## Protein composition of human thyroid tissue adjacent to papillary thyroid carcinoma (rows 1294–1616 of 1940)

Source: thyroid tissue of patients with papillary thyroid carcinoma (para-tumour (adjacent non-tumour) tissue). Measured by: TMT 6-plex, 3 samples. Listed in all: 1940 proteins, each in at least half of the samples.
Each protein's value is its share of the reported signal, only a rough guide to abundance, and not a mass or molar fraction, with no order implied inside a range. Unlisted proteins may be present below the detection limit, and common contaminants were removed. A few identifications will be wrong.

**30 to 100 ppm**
ATP-binding cassette sub-family F member 1 (ABCF1); Phosphatidylserine lipase ABHD16A (ABHD16A); Adenosine kinase (ADK); Afadin (AFDN); Protein argonaute-1 (AGO1); Type-1 angiotensin II receptor-associated protein (AGTRAP); Apoptosis-inducing factor 1, mitochondrial (AIFM1); Aminoacyl tRNA synthase complex-interacting multifunctional protein 1 (AIMP1); AH receptor-interacting protein (AIP); Polyunsaturated fatty acid 5-lipoxygenase (ALOX5); MICOS complex subunit MIC27 (APOOL); Arginine and glutamate-rich protein 1 (ARGLU1); Endoplasmic reticulum transmembrane helix translocase (ATP13A1); Plasma membrane calcium-transporting ATPase 1 (ATP2B1); Complement C2 (C2); C4b-binding protein alpha chain (C4BPA); Complement component C6 (C6); Complement factor I (CFI).
Chromodomain-helicase-DNA-binding protein 4 (CHD4); 2',3'-cyclic-nucleotide 3'-phosphodiesterase (CNP); Rootletin (CROCC); Cathepsin G (CTSG); DDRGK domain-containing protein 1 (DDRGK1); D-glutamate cyclase, mitochondrial (DGLUCY); DnaJ homolog subfamily A member 2 (DNAJA2); Desmoglein-2 (DSG2); D-aminoacyl-tRNA deacylase 1 (DTD1); Dual specificity protein phosphatase 23 (DUSP23); Early endosome antigen 1 (EEA1); EF-hand domain-containing protein D2 (EFHD2); Eukaryotic translation initiation factor 2 subunit 3B (EIF2S3B); ELAV-like protein 1 (ELAVL1); Engulfment and cell motility protein 1 (ELMO1); Epidermal growth factor receptor substrate 15-like 1 (EPS15L1); Extended synaptotagmin-2 (ESYT2); Haloacid dehalogenase-like hydrolase domain-containing protein 3 (HDHD3).
Non-histone chromosomal protein HMG-14 (HMGN1); Insulin-degrading enzyme (IDE); Isocitrate dehydrogenase [NADP], mitochondrial (IDH2); Gamma-interferon-inducible protein 16 (IFI16); Integrin-linked kinase-associated serine/threonine phosphatase 2C (ILKAP); Inosine-5'-monophosphate dehydrogenase 2 (IMPDH2); Importin-7 (IPO7); Immunity-related GTPase family Q protein (IRGQ); KH domain-containing, RNA-binding, signal transduction-associated protein 1 (KHDRBS1); Laminin subunit alpha-1 (LAMA1); La-related protein 1 (LARP1); Beta-mannosidase (MANBA); Microtubule-associated protein 1S (MAP1S); Nascent polypeptide-associated complex subunit alpha, muscle-specific form (NACA); NAD(P)H-hydrate epimerase (NAXE); Nuclear receptor coactivator 5 (NCOA5); Serine/threonine-protein kinase Nek9 (NEK9); Cysteine desulfurase (NFS1).
Nuclear pore complex protein Nup155 (NUP155); Platelet-activating factor acetylhydrolase IB subunit beta (PAFAH1B1); Pyruvate dehydrogenase E1 component subunit beta, mitochondrial (PDHB); Pleckstrin homology domain-containing family O member 2 (PLEKHO2); Phospholipid transfer protein (PLTP); Inorganic pyrophosphatase (PPA1); Protein phosphatase 3 catalytic subunit alpha (PPP3CA); Prolyl endopeptidase (PREP); Protein kinase C delta type (PRKCD); Proteasome subunit beta type-6 (PSMB6); N-acetyltaurine hydrolase (PTER); Prostaglandin F2 receptor negative regulator (PTGFRN); Prostaglandin reductase 1 (PTGR1); Apoptosis-associated speck-like protein containing a CARD (PYCARD); Large ribosomal subunit protein uL13 (RPL13A); Large ribosomal subunit protein uL22 (RPL17); Large ribosomal subunit protein eL22 (RPL22); Large ribosomal subunit protein uL24 (RPL26).
Large ribosomal subunit protein P2 (RPLP2); Small ribosomal subunit protein uS17 (RPS11); Small ribosomal subunit protein eS8 (RPS8); Protein S100-A16 (S100A16); Ribosome maturation protein SBDS (SBDS); Serpin B6 (SERPINB6); Serpin B9 (SERPINB9); Protein SET (SET); Splicing factor 3B subunit 3 (SF3B3); Spermine synthase (SMS); Small nuclear ribonucleoprotein E (SNRPE); Signal recognition particle 14 kDa protein (SRP14); E3 ubiquitin-protein ligase CHIP (STUB1); Tubulin-specific chaperone D (TBCD); F-box-like/WD repeat-containing protein TBL1XR1 (TBL1XR1); E3 ubiquitin/ISG15 ligase TRIM25 (TRIM25); Multifunctional methyltransferase subunit TRM112-like protein (TRMT112); Ubiquitin-like modifier-activating enzyme 6 (UBA6).
SUMO-conjugating enzyme UBC9 (UBE2I); Nucleolar transcription factor 1 (UBTF); YLP motif-containing protein 1 (YLPM1).

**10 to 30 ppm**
AP2-associated protein kinase 1 (AAK1); Alanyl-tRNA editing protein Aarsd1 (AARSD1); ATP-binding cassette sub-family D member 3 (ABCD3); Complex I assembly factor ACAD9, mitochondrial (ACAD9); Short-chain specific acyl-CoA dehydrogenase, mitochondrial (ACADS); Acetyl-CoA acetyltransferase, cytosolic (ACAT2); ATP-citrate synthase (ACLY); Low molecular weight phosphotyrosine protein phosphatase (ACP1); Acyl-CoA synthetase short-chain family member 3, mitochondrial (ACSS3); Gamma-adducin (ADD3); Acylglycerol kinase, mitochondrial (AGK); Protein argonaute-2 (AGO2); Androgen-induced gene 1 protein (AIG1).
Delta-aminolevulinic acid dehydratase (ALAD); Rabankyrin-5 (ANKFY1); DCC-interacting protein 13-alpha (APPL1); Arylsulfatase D (ARSD); ATPase family AAA domain-containing protein 3A (ATAD3A); ATP synthase F(0) complex subunit f, mitochondrial (ATP5MF); ATP synthase peripheral stalk subunit b, mitochondrial (ATP5PB); ATP synthase peripheral stalk subunit F6, mitochondrial (ATP5PF); V-type proton ATPase subunit C 1 (ATP6V1C1); V-type proton ATPase subunit E 2 (ATP6V1E2); Beta-1,4-galactosyltransferase 1 (B4GALT1); 2-oxoisovalerate dehydrogenase subunit alpha, mitochondrial (BCKDHA); Complement C1s subcomponent (C1S).
Calcium-binding protein 39-like (CAB39L); Calumenin (CALU); Core-binding factor subunit beta (CBFB); Coiled-coil domain-containing protein 6 (CCDC6); Membrane cofactor protein (CD46); Complement decay-accelerating factor (CD55); Cell division control protein 42 homolog (CDC42); Chloride intracellular channel protein 6 (CLIC6); Putative lipid scramblase CLPTM1 (CLPTM1); CCR4-NOT transcription complex subunit 1 (CNOT1); Procollagen galactosyltransferase 1 (COLGALT1); Cartilage oligomeric matrix protein (COMP); COP9 signalosome complex subunit 4 (COPS4).
Adapter molecule crk (CRK); Tyrosine-protein kinase CSK (CSK); Casein kinase II subunit alpha 3 (CSNK2A3); Chondroitin sulfate proteoglycan 4 (CSPG4); Cysteine and glycine-rich protein 2 (CSRP2); Cytochrome b5 type B (CYB5B); Cytochrome c (CYCS); Cytoplasmic FMR1-interacting protein 1 (CYFIP1); Protein DEK (DEK); Protein diaphanous homolog 1 (DIAPH1); DnaJ homolog subfamily C member 11 (DNAJC11); Dolichol-phosphate mannosyltransferase subunit 1 (DPM1); Deoxyuridine 5'-triphosphate nucleotidohydrolase, mitochondrial (DUT).
Endothelin-converting enzyme 1 (ECE1); Enoyl-CoA hydratase domain-containing protein 3, mitochondrial (ECHDC3); Extracellular matrix protein 1 (ECM1); Elongin-C (ELOC); Ectonucleotide pyrophosphatase/phosphodiesterase family member 1 (ENPP1); Ectonucleoside triphosphate diphosphohydrolase 1 (ENTPD1); Epidermal growth factor receptor substrate 15 (EPS15); Endoplasmic reticulum-Golgi intermediate compartment protein 1 (ERGIC1); RNA-binding protein EWS (EWSR1); Exocyst complex component 4 (EXOC4); Exocyst complex component 6 (EXOC6); Protein FAM98B (FAM98B); Phenylalanine--tRNA ligase alpha subunit (FARSA).
rRNA 2'-O-methyltransferase fibrillarin (FBL); Fibulin-5 (FBLN5); Mitochondrial fission 1 protein (FIS1); Protein flightless-1 homolog (FLII); Flotillin-2 (FLOT2); Fibronectin type-III domain-containing protein 3A (FNDC3A); Ras GTPase-activating protein-binding protein 2 (G3BP2); Galactose mutarotase (GALM); Trifunctional purine biosynthetic protein adenosine-3 (GART); Lysosomal acid glucosylceramidase (GBA1); Golgi-specific brefeldin A-resistance guanine nucleotide exchange factor 1 (GBF1); Glutaryl-CoA dehydrogenase, mitochondrial (GCDH); GDP-L-fucose synthase (GFUS).
Alpha-galactosidase A (GLA); Mannose-1-phosphate guanylyltransferase regulatory subunit alpha (GMPPA); GMP reductase 2 (GMPR2); GMP synthase [glutamine-hydrolyzing] (GMPS); Aspartate aminotransferase, cytoplasmic (GOT1); COP9 signalosome complex subunit 1 (GPS1); HLA class II histocompatibility antigen, DQ beta 1 chain (HLA-DQB1); HLA class II histocompatibility antigen, DR alpha chain (HLA-DRA); Heterogeneous nuclear ribonucleoprotein U-like protein 1 (HNRNPUL1); Immunoglobulin heavy variable 1-3 (IGHV1-3); Integrin alpha-V (ITGAV); Immunoglobulin J chain (JCHAIN); EKC/KEOPS complex subunit LAGE3 (LAGE3).
Leucine--tRNA ligase, cytoplasmic (LARS1); LEM domain-containing protein 2 (LEMD2); Phospholysine phosphohistidine inorganic pyrophosphate phosphatase (LHPP); Leiomodin-1 (LMOD1); Leucine-rich repeat-containing protein 59 (LRRC59); Protein LSM14 homolog A (LSM14A); U6 snRNA-associated Sm-like protein LSm8 (LSM8); Putative RNA-binding protein Luc7-like 2 (LUC7L2); ADP-ribose glycohydrolase MACROD1 (MACROD1); Alpha-mannosidase 2C1 (MAN2C1); Methionine adenosyltransferase 2 subunit beta (MAT2B); Mitochondrial antiviral-signaling protein (MAVS); Methionine aminopeptidase 1 (METAP1).
Major facilitator superfamily domain-containing protein 10 (MFSD10); Glutathione S-transferase 3, mitochondrial (MGST3); Transport and Golgi organization protein 1 homolog (MIA3); Corrinoid adenosyltransferase MMAB (MMAB); Myosin phosphatase Rho-interacting protein (MPRIP); Double-strand break repair protein MRE11 (MRE11); Small ribosomal subunit protein mS23 (MRPS23); Small ribosomal subunit protein uS5m (MRPS5); Metastasis-associated protein MTA2 (MTA2); Serine/threonine-protein kinase mTOR (MTOR); Myb-binding protein 1A (MYBBP1A); Unconventional myosin-XVIIIa (MYO18A); Marginal zone B- and B1-cell-specific protein (MZB1).
Nucleosome assembly protein 1-like 1 (NAP1L1); Nicotinate phosphoribosyltransferase (NAPRT); Protein NDRG1 (NDRG1); Cytochrome c oxidase subunit NDUFA4 (NDUFA4); NADH dehydrogenase [ubiquinone] 1 alpha subcomplex subunit 5 (NDUFA5); Adaptin ear-binding coat-associated protein 2 (NECAP2); Nuclear factor 1 B-type (NFIB); NIF3-like protein 1 (NIF3L1); Protein NipSnap homolog 1 (NIPSNAP1); Nucleoside diphosphate kinase 3 (NME3); BOS complex subunit NOMO3 (NOMO3); Nucleolar protein 58 (NOP58); Probable aminopeptidase NPEPL1 (NPEPL1).
Neuroplastin (NPTN); 5'-nucleotidase (NT5E); Cleavage and polyadenylation specificity factor subunit 5 (NUDT21); OCIA domain-containing protein 1 (OCIAD1); Oxysterol-binding protein 1 (OSBP); Protein kinase C and casein kinase substrate in neurons protein 3 (PACSIN3); 4'-phosphopantetheine phosphatase (PANK4); Paired box protein Pax-8 (PAX8); [Pyruvate dehydrogenase (acetyl-transferring)] kinase isozyme 3, mitochondrial (PDK3); 6-phosphofructo-2-kinase/fructose-2,6-bisphosphatase 2 (PFKFB2); Pleckstrin homology-like domain family B member 1 (PHLDB1); Phytanoyl-CoA dioxygenase domain-containing protein 1 (PHYHD1); Phosphatidylinositol-binding clathrin assembly protein (PICALM).
Phospholipase A-2-activating protein (PLAA); 5'-3' exonuclease PLD3 (PLD3); Pyridoxal phosphate homeostasis protein (PLPBP); GDP-fucose protein O-fucosyltransferase 2 (POFUT2); DNA-directed RNA polymerase II subunit RPB2 (POLR2B); Peptidyl-prolyl cis-trans isomerase-like 1 (PPIL1); Protoporphyrinogen oxidase (PPOX); PRA1 family protein 2 (PRAF2); cAMP-dependent protein kinase type I-alpha regulatory subunit (PRKAR1A); Pre-mRNA-processing factor 19 (PRPF19); Ribose-phosphate pyrophosphokinase 1 (PRPS1); Proteasome subunit beta type-10 (PSMB10); Proteasome subunit beta type-7 (PSMB7).
26S proteasome non-ATPase regulatory subunit 11 (PSMD11); 26S proteasome non-ATPase regulatory subunit 7 (PSMD7); 26S proteasome non-ATPase regulatory subunit 8 (PSMD8); Paraspeckle component 1 (PSPC1); Poly(U)-binding-splicing factor PUF60 (PUF60); Transcriptional activator protein Pur-alpha (PURA); Glycogen phosphorylase, muscle form (PYGM); Ras-related protein Rab-21 (RAB21); DNA repair protein RAD50 (RAD50); RNA-binding protein 12 (RBM12); RNA-binding protein 25 (RBM25); Retinol dehydrogenase 11 (RDH11); ATP-dependent DNA helicase Q1 (RECQL).
Ribonuclease T2 (RNASET2); RNA-binding protein RO60 (RO60); Replication protein A 32 kDa subunit (RPA2); Large ribosomal subunit protein uL11 (RPL12); Large ribosomal subunit protein eL24 (RPL24); Small ribosomal subunit protein uS8 (RPS15A); Reticulon-3 (RTN3); Serine--tRNA ligase, mitochondrial (SARS2); Signal peptidase complex catalytic subunit SEC11C (SEC11C); Vesicle-trafficking protein SEC22b (SEC22B); Protein transport protein Sec24C (SEC24C); Protein SETSIP (SETSIP); Splicing factor 1 (SF1).
Endophilin-B1 (SH3GLB1); Mitochondrial glutamate carrier 1 (SLC25A22); Mitochondrial adenyl nucleotide antiporter SLC25A24 (SLC25A24); Zinc transporter 7 (SLC30A7); Amino acid transporter heavy chain SLC3A2 (SLC3A2); STE20-like serine/threonine-protein kinase (SLK); SWI/SNF-related matrix-associated actin-dependent regulator of chromatin subfamily B member 1 (SMARCB1); SWI/SNF-related matrix-associated actin-dependent regulator of chromatin subfamily E member 1 (SMARCE1); U2 small nuclear ribonucleoprotein A' (SNRPA1); Small nuclear ribonucleoprotein Sm D3 (SNRPD3); Sorting nexin-18 (SNX18); Sorting nexin-3 (SNX3); Sorting nexin-5 (SNX5).
SPARC (SPARC); Spermatogenesis-associated protein 20 (SPATA20); Translocon-associated protein subunit alpha (SSR1); Signal transducer and activator of transcription 1-alpha/beta (STAT1); Succinate--CoA ligase [ADP/GDP-forming] subunit alpha, mitochondrial (SUCLG1); Transcription elongation factor SPT6 (SUPT6H); Threonine--tRNA ligase 1, cytoplasmic (TARS1); Transcription factor A, mitochondrial (TFAM); Transforming growth factor beta-1-induced transcript 1 protein (TGFB1I1); Thy-1 membrane glycoprotein (THY1); Mitochondrial import inner membrane translocase subunit TIM50 (TIMM50); Metalloproteinase inhibitor 3 (TIMP3); Transmembrane 9 superfamily member 4 (TM9SF4).
Transmembrane emp24 domain-containing protein 10 (TMED10); Transmembrane emp24 domain-containing protein 4 (TMED4); Transmembrane emp24 domain-containing protein 7 (TMED7); Transmembrane protein 33 (TMEM33); Tensin-1 (TNS1); Torsin-1A-interacting protein 1 (TOR1AIP1); Tripeptidyl-peptidase 2 (TPP2); Translationally-controlled tumor protein (TPT1); NEDD8-activating enzyme E1 catalytic subunit (UBA3); Ubiquitin-conjugating enzyme E2 J1 (UBE2J1); Ubiquitin-conjugating enzyme E2 L3 (UBE2L3); Ubiquitin-conjugating enzyme E2 variant 2 (UBE2V2); Ubiquilin-1 (UBQLN1).
E3 UFM1-protein ligase 1 (UFL1); Ubiquitin carboxyl-terminal hydrolase 47 (USP47); Synaptic vesicle membrane protein VAT-1 homolog (VAT1); Versican core protein (VCAN); Vacuolar protein sorting-associated protein 11 homolog (VPS11); Vacuolar protein sorting-associated protein 4B (VPS4B); Y-box-binding protein 1 (YBX1); BUB3-interacting and GLEBS motif-containing protein ZNF207 (ZNF207); Zinc finger protein 512 (ZNF512).